Ttc22, Tetratricopeptide repeat protein 22 in Mus musculus

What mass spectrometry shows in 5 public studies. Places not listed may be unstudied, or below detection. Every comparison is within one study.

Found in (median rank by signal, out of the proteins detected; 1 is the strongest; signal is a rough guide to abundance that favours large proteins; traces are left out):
  paw skin  rank 4500 of 6900 (2 studies, 4200 to 4800)
  stomach  rank 4700 of 7100 (1 study)

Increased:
  imiquimod with vehicle gel vs vehicle gel only — back skin of adult mice — 1.8-fold (n=6)

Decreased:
  wild-type C. rodentium-attached cells (6 dpi) vs uninfected — EpCAM+ colonic epithelial cells sorted from distal colon of C57BL/6 mice — 1.3-fold (n=3)
  CRM12 C. rodentium-attached cells (6 dpi) vs uninfected — EpCAM+ colonic epithelial cells sorted from distal colon of C57BL/6 mice — 1.5-fold (n=3)